## INS-IGF2 Insulin, isoform 2, Homo sapiens [F8WCM5]

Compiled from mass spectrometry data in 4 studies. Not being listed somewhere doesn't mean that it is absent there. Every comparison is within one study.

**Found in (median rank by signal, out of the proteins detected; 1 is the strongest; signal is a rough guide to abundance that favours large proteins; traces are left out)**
- hepatocyte spheroids	#220 of 3700 (1 study)
- HepaRG cells	#1400 of 2200 (1 study)
- iPSC-derived macrophages	#3700 of 9100 (1 study)

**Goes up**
- Ngn2-induced neurons (18 days) vs hiPSCs — human hiPSC-derived Ngn2-induced neurons vs human hiPSCs — 4.4× (n=2)